Danio rerio rrp1 Ribosomal RNA processing protein 1 homolog A [A0A8M9QJV2]

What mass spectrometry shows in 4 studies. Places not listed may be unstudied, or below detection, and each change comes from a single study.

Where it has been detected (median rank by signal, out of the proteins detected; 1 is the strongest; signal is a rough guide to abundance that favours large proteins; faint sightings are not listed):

embryo	rank 2800 of 7700 (1 study)
liver	rank 2900 of 5200 (1 study)
PAC2 cells	rank 3400 of 6400 (1 study)
larval trunk	rank 4200 of 6800 (1 study)

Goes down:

day 14 (stationary phase) vs day 8 (exponential phase) [zebrafish PAC2 embryonic cell line cultured cells]: 1.6× (n=4)
day 28 (late stationary phase) vs day 4 (early exponential phase) [zebrafish PAC2 embryonic cell line cultured cells]: 2.6× (n=3)
day 18 (early stationary phase) vs day 7 (mid-exponential phase) [zebrafish PAC2 embryonic cell line cultured cells]: 2.3× (n=3)